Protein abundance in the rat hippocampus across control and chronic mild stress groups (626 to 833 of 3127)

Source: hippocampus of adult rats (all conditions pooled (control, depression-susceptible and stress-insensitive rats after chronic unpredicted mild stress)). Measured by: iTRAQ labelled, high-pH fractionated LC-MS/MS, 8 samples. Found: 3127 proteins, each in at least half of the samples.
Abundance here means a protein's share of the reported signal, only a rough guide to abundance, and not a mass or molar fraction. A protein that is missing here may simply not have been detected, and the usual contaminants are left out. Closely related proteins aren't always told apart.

rank	gene	accession	protein	amount (%)
626	Rpl18	P12001	Large ribosomal subunit protein eL18	0.04
627	Apeh	P13676	Acylamino-acid-releasing enzyme	0.04
628	Nap1l4	Q5U2Z3	Nucleosome assembly protein 1-like 4	0.04
629	Gsta3	P04904	Glutathione S-transferase alpha-3	0.04
630	Rapgef2	F1M386	Rap guanine nucleotide exchange factor 2	0.04
631	Ptpn11	P41499	Tyrosine-protein phosphatase non-receptor type 11	0.04
632	Slc8a1	Q01728	Sodium/calcium exchanger 1	0.04
633	Dusp3	A0A0G2K3I9	Dual specificity protein phosphatase	0.04
634	Anks1b	P0C6S7	Ankyrin repeat and sterile alpha motif domain-containing protein 1B	0.04
635	Gria1	P19490	Glutamate receptor 1	0.04
636	Cbr1	P47727	Carbonyl reductase [NADPH] 1	0.04
637	Prepl	Q5HZA6	Prolyl endopeptidase-like	0.04
638	Ndrg4	Q9Z2L9	Protein NDRG4	0.04
639	Vdac1	F1M2D3		0.04
640	Rpl6	P21533	Large ribosomal subunit protein eL6	0.039
641	Tom1l2	A0A0G2K9L2	Target of myb1 like 2 membrane trafficking protein	0.039
642	Apoo	M0R7G4	MICOS complex subunit	0.039
643	Rap2b	P61227	Ras-related protein Rap-2b	0.039
644	Mif	P30904	Macrophage migration inhibitory factor	0.039
645	Nono	Q5FVM4	Non-POU domain-containing octamer-binding protein	0.039
646	Hmox2	P23711	Heme oxygenase 2	0.039
647	Ryr2	B0LPN4	Ryanodine receptor 2	0.039
648	Lrrc7	P70587	Leucine-rich repeat-containing protein 7	0.039
649	Coro1a	Q91ZN1	Coronin-1A	0.039
650	Septin11	B3GNI6	Septin-11	0.039
651	Etfb	Q68FU3	Electron transfer flavoprotein subunit beta	0.039
652	Cops2	P61203	COP9 signalosome complex subunit 2	0.039
653	Hnrnpa1	P04256	Heterogeneous nuclear ribonucleoprotein A1	0.039
654	6430548M08Rikl	D4A3C2	RIKEN cDNA 6430548M08 gene like	0.039
655	Lmnb1	P70615	Lamin-B1	0.039
656	Gpd2	P35571	Glycerol-3-phosphate dehydrogenase, mitochondrial	0.039
657	G6pdx	P05370	Glucose-6-phosphate 1-dehydrogenase	0.039
658	Sacm1l	Q9ES21	Phosphatidylinositol-3-phosphatase SAC1	0.038
659	Slc12a2	E9PTX9	Solute carrier family 12 member 2	0.038
660	Septin8	A0A0G2K7G7	Septin	0.038
661	Acadl	P15650	Long-chain specific acyl-CoA dehydrogenase, mitochondrial	0.038
662	Itsn1	Q9WVE9	Intersectin-1	0.038
663	Ppp2ca	P63331	Serine/threonine-protein phosphatase 2A catalytic subunit alpha isoform	0.038
664	Pabpc1	Q9EPH8	Polyadenylate-binding protein 1	0.038
665	Uqcrq	Q7TQ16	Cytochrome b-c1 complex subunit 8	0.038
666	Cyfip1	D4A8H8	Cytoplasmic FMR1-interacting protein	0.038
667	Rida	P52759	2-iminobutanoate/2-iminopropanoate deaminase	0.038
668	Psmd11	F1LMZ8	26S proteasome non-ATPase regulatory subunit 11	0.038
669	Csde1	P18395	Cold shock domain-containing protein E1	0.038
670	Blvra	P46844	Biliverdin reductase A	0.038
671	Rps19	P17074	Small ribosomal subunit protein eS19	0.038
672	Bpnt1	Q9Z1N4	3'(2'),5'-bisphosphate nucleotidase 1	0.038
673	Ppp1cb	P62142	Serine/threonine-protein phosphatase PP1-beta catalytic subunit	0.037
674	Cpe	P15087	Carboxypeptidase E	0.037
675	Ak3	P29411	GTP:AMP phosphotransferase AK3, mitochondrial	0.037
676	Pip5k1c	Q5I6B8	Phosphatidylinositol 4-phosphate 5-kinase type-1 gamma	0.037
677	Slc1a3	P24942	Excitatory amino acid transporter 1	0.037
678	Pals2	A0A0G2K4N7	Protein associated with LIN7 2, MAGUK p55 family member	0.037
679	Aldh9a1	Q9JLJ3	4-trimethylaminobutyraldehyde dehydrogenase	0.037
680	Ap3m2	P53678	AP-3 complex subunit mu-2	0.037
681	Gnai1	P10824	Guanine nucleotide-binding protein G(i) subunit alpha-1	0.037
682	Tpp2	Q64560	Tripeptidyl-peptidase 2	0.037
683	Ank3	O70511	Ankyrin-3	0.037
684	Cd47	A0A0G2JTH4	Leukocyte surface antigen CD47	0.037
685	Gad1	P18088	Glutamate decarboxylase 1	0.037
686	Lgi1	Q8K4Y5	Leucine-rich glioma-inactivated protein 1	0.037
687	Lrrc47	F1LT49	Leucine rich repeat containing 47	0.036
688	Phyhipl	Q6AYN4	Phytanoyl-CoA hydroxylase-interacting protein-like	0.036
689	Prdx3	Q9Z0V6	Thioredoxin-dependent peroxide reductase, mitochondrial	0.036
690	Arl8a	D3ZPP2	ADP-ribosylation factor like GTPase 8A	0.036
691	Xpo1	Q80U96	Exportin-1	0.036
692	Daam1	D4ABM3	Dishevelled associated activator of morphogenesis 1	0.036
693	Auh	F1LU71	Methylglutaconyl-CoA hydratase, mitochondrial	0.036
694	Diras2	D3ZHX3		0.036
695	Plcl1	Q62688	Inactive phospholipase C-like protein 1	0.036
696	Sh3gl1	O35964	Endophilin-A2	0.036
697	Ogdhl	D3ZQD3	2-oxoglutarate dehydrogenase-like, mitochondrial	0.036
698	Gspt1	Q6AYD5	G1 to S phase transition 1	0.036
699	Efhd2	Q4FZY0	EF-hand domain-containing protein D2	0.036
700	Ugp2	A0A0G2K542	UTP--glucose-1-phosphate uridylyltransferase	0.036
701	Sfxn3	Q9JHY2	Sideroflexin-3	0.036
702	Capza2	Q3T1K5	F-actin-capping protein subunit alpha-2	0.036
703	Uso1	P41542	General vesicular transport factor p115	0.036
704	Sars1	Q6P799	Serine--tRNA ligase, cytoplasmic	0.036
705	Nipsnap1	G3V728	Nipsnap homolog 1	0.036
706	Blvrb	B5DF65		0.036
707	Cplx2	P84087	Complexin-2	0.036
708	Ndufa12	F1LXA0	NADH dehydrogenase [ubiquinone] 1 alpha subcomplex subunit 12	0.036
709	Gsn	Q68FP1	Gelsolin	0.036
710	Adap1	O88768	ArfGAP with dual PH domains 1	0.035
711	Maoa	P21396	Amine oxidase [flavin-containing] A	0.035
712	Strap	Q5XIG8	Serine-threonine kinase receptor-associated protein	0.035
713	Sptb	Q6XDA0	Spectrin beta chain	0.035
714	Dlst	Q01205	Dihydrolipoyllysine-residue succinyltransferase component of 2-oxoglutarate dehydrogenase complex, mitochondrial	0.035
715	Rab18	Q5EB77	Ras-related protein Rab-18	0.035
716	Eif5a	Q3T1J1	Eukaryotic translation initiation factor 5A-1	0.035
717	Scamp1	P56603	Secretory carrier-associated membrane protein 1	0.035
718	Atp6v1f	P50408	V-type proton ATPase subunit F	0.035
719	Rps3a	P49242	Small ribosomal subunit protein eS1	0.035
720	Csnk2a1	P19139	Casein kinase II subunit alpha	0.035
721	LOC683884	D3ZF13	Acyl carrier protein	0.034
722	Dnaja2	O35824	DnaJ homolog subfamily A member 2	0.034
723	Nrxn3	Q07310	Neurexin-3	0.034
724	Ubr4	Q2TL32	E3 ubiquitin-protein ligase UBR4	0.034
725	Psmc4	Q63570	26S proteasome regulatory subunit 6B	0.034
726	Prkar1a	P09456	cAMP-dependent protein kinase type I-alpha regulatory subunit	0.034
727	Rps10	P63326	Small ribosomal subunit protein eS10	0.034
728	Tst	P24329	Thiosulfate sulfurtransferase	0.034
729	Rpl3	P21531	Large ribosomal subunit protein uL3	0.034
730	Ddx3x	A0A0G2K719	RNA helicase	0.034
731	A1m	Q63041	Alpha-1-macroglobulin	0.034
732	Hsd17b10	O70351	3-hydroxyacyl-CoA dehydrogenase type-2	0.034
733	Gpm6a	Q812E9	Neuronal membrane glycoprotein M6-a	0.034
734	Rplp0	P19945	Large ribosomal subunit protein uL10	0.034
735	Cops3	Q68FW9	COP9 signalosome complex subunit 3	0.034
736	Macroh2a1	Q02874	Core histone macro-H2A.1	0.034
737	Gripap1	Q9JHZ4	GRIP1-associated protein 1	0.034
738	Stx12	G3V7P1	Syntaxin-12	0.034
739	Trio	F1M0Z1	Triple functional domain protein	0.034
740	Nt5dc3	D3ZAI6	5'-nucleotidase domain containing 3	0.034
741	Ddx17	E9PT29	RNA helicase	0.034
742	Mpp2	D3ZAA9	MAGUK p55 subfamily member 2	0.033
743	Bcap31	Q6AY58		0.033
744	Enpp6	B0BND0	Glycerophosphocholine cholinephosphodiesterase ENPP6	0.033
745	Arpc1a	Q99PD4	Actin-related protein 2/3 complex subunit 1A	0.033
746	Elob	P62870	Elongin-B	0.033
747	Afg3l2	F1LN92	AFG3 like matrix AAA peptidase subunit 2	0.033
748	Etfdh	Q6UPE1	Electron transfer flavoprotein-ubiquinone oxidoreductase, mitochondrial	0.033
749	Ndufa6	D4A3V2	NADH dehydrogenase [ubiquinone] 1 alpha subcomplex subunit 6	0.033
750	Ogt	P56558	UDP-N-acetylglucosamine--peptide N-acetylglucosaminyltransferase 110 kDa subunit	0.033
751	Gnas	P63095	Guanine nucleotide-binding protein G(s) subunit alpha isoforms short	0.033
752	Syt7	Q62747	Synaptotagmin-7	0.033
753	Coro2b	F1LMV9	Coronin	0.033
754	Gmfb	Q63228	Glia maturation factor beta	0.033
755	Tardbp	I6L9G6		0.033
756	Fah	P25093	Fumarylacetoacetase	0.033
757	Pdk2	Q64536	[Pyruvate dehydrogenase (acetyl-transferring)] kinase isozyme 2, mitochondrial	0.033
758	Hnrnpc	G3V9R8	Heterogeneous nuclear ribonucleoprotein C	0.033
759	Gsk3b	P18266	Glycogen synthase kinase-3 beta	0.033
760	Mapre2	Q3B8Q0	Microtubule-associated protein RP/EB family member 2	0.033
761	Psmd2	Q4FZT9	26S proteasome non-ATPase regulatory subunit 2	0.033
762	Rab1b	P10536	Ras-related protein Rab-1B	0.033
763	Nipsnap2	Q5RK08	Glioblastoma amplified sequence	0.033
764	Cnrip1	Q5M7A7	CB1 cannabinoid receptor-interacting protein 1	0.033
765	Gdap1	D4A5X7	Ganglioside-induced differentiation-associated protein 1	0.033
766	Fus	Q5PQK2	Fus RNA binding protein	0.033
767	Dnpep	Q4V8H5	Aspartyl aminopeptidase	0.033
768	Cdc42bpb	Q7TT49	Serine/threonine-protein kinase MRCK beta	0.032
769	Sptbn4	A0A0G2K677	Spectrin, beta, non-erythrocytic 4	0.032
770	Sgip1	P0DJJ3	SH3-containing GRB2-like protein 3-interacting protein 1	0.032
771	Paics	P51583	Bifunctional phosphoribosylaminoimidazole carboxylase/phosphoribosylaminoimidazole succinocarboxamide synthetase	0.032
772	Slc27a1	P97849	Long-chain fatty acid transport protein 1	0.032
773	Cd81	Q62745	CD81 antigen	0.032
774	Ndufs4	Q5XIF3	NADH dehydrogenase [ubiquinone] iron-sulfur protein 4, mitochondrial	0.032
775	Pa2g4	Q6AYD3	Proliferation-associated protein 2G4	0.032
776	Rps4x	P62703	Small ribosomal subunit protein eS4	0.032
777	Dstn	Q7M0E3	Destrin	0.032
778	Padi2	P20717	Protein-arginine deiminase type-2	0.032
779	Ndufs6	D3ZCZ9	NADH dehydrogenase [ubiquinone] iron-sulfur protein 6, mitochondrial	0.032
780	Ntm	Q62718	Neurotrimin	0.032
781	Ahsa1	B0BN63	Activator of 90 kDa heat shock protein ATPase homolog 1	0.032
782	Oat	P04182	Ornithine aminotransferase, mitochondrial	0.032
783	Sult4a1	P63047	Sulfotransferase 4A1	0.032
784	Csrp1	P47875	Cysteine and glycine-rich protein 1	0.032
785	Sfxn1	Q63965	Sideroflexin-1	0.032
786	Scg2	P10362	Secretogranin-2	0.032
787	A0A096MJG7	A0A096MJG7		0.032
788	Rab10	P35281	Ras-related protein Rab-10	0.032
789	Ptprs	Q64605	Receptor-type tyrosine-protein phosphatase S	0.032
790	Gmps	Q4V7C6	GMP synthase [glutamine-hydrolyzing]	0.032
791	Inpp4a	Q62784	Inositol polyphosphate-4-phosphatase type I A	0.032
792	Psma6	P60901	Proteasome subunit alpha type-6	0.032
793	Eif5	Q07205	Eukaryotic translation initiation factor 5	0.032
794	Ptprd	M0RB22		0.032
795	Hagh	O35952	Hydroxyacylglutathione hydrolase, mitochondrial	0.032
796	Rab14	P61107	Ras-related protein Rab-14	0.032
797	Homer1	Q9Z214	Homer protein homolog 1	0.031
798	Acp1	P41498	Low molecular weight phosphotyrosine protein phosphatase	0.031
799	Pex5l	Q925N3	PEX5-related protein	0.031
800	Dpp3	O55096	Dipeptidyl peptidase 3	0.031
801	Srsf1	D4A9L2	Serine/arginine-rich splicing factor 1	0.031
802	Dlg3	Q62936	Disks large homolog 3	0.031
803	Gng2	M0RBJ0	Guanine nucleotide-binding protein subunit gamma	0.031
804	Cdh13	F1M7X3	Cadherin-13	0.031
805	Camk1d	F1LVR4	calcium/calmodulin-dependent protein kinase	0.031
806	Plpbp	D3ZCA0	Pyridoxal phosphate homeostasis protein	0.031
807	Uqcrb	B2RYS2	Cytochrome b-c1 complex subunit 7	0.031
808	Mink1	F1LP90	Misshapen-like kinase 1	0.031
809	Prkaca	P27791	cAMP-dependent protein kinase catalytic subunit alpha	0.031
810	Arfgap1	Q62848	ADP-ribosylation factor GTPase-activating protein 1	0.031
811	Negr1	Q9Z0J8	Neuronal growth regulator 1	0.031
812	Cox6c2	P11951	Cytochrome c oxidase subunit 6C-2	0.031
813	Lasp1	Q99MZ8	LIM and SH3 domain protein 1	0.031
814	Cplx1	P63041	Complexin-1	0.031
815	Plxnb1	D3ZDX5	Plexin-B1	0.03
816	Sugt1	B0BN85	Protein SGT1 homolog	0.03
817	Agl	D4AEH9	Glycogen debranching enzyme	0.03
818	Gng13	G3V8Y0	G protein subunit gamma 13	0.03
819	Gpr158	D4A6L0	Metabotropic glycine receptor	0.03
820	Ociad1	Q5XIG4	OCIA domain-containing protein 1	0.03
821	Adss	D4AEP0	Adenylosuccinate synthetase isozyme 2	0.03
822	Cul3	B5DF89	Cullin-3	0.03
823	Epn1	O88339	Epsin-1	0.03
824	Dynll2	Q78P75	Dynein light chain 2, cytoplasmic	0.03
825	S100b	P04631	Protein S100-B	0.03
826	Rps5	P24050	Small ribosomal subunit protein uS7	0.03
827	Hnrnpm	Q62826	Heterogeneous nuclear ribonucleoprotein M	0.03
828	Dlg1	Q62696	Disks large homolog 1	0.03
829	Tln1	G3V852	Talin 1	0.03
830	Wars1	Q6P7B0	Tryptophan--tRNA ligase, cytoplasmic	0.03
831	Flot1	Q9Z1E1	Flotillin-1	0.03
832	Ppfia2	F1M8A4	PTPRF interacting protein alpha 2	0.03
833	Ykt6	Q5EGY4	Synaptobrevin homolog YKT6	0.03